Cytochrome c oxidase subunit (COX6A2), Sus scrofa

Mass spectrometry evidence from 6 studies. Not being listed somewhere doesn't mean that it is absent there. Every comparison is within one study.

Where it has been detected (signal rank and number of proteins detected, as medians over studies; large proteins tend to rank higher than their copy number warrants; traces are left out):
- heart left ventricle; rank 170 of 2400 (2 studies, 110 to 230)
- longissimus dorsi muscle; rank 710 of 5100 (1 study)
- heart; rank 540 of 2400 (1 study)
- vocal fold; rank 970 of 1600 (1 study)

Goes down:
- Duchenne muscular dystrophy model (DMD exon 52 deletion) vs wild type, in skeletal muscle (tibialis cranialis) of 3.5-month-old pigs: 1.8x (n=3)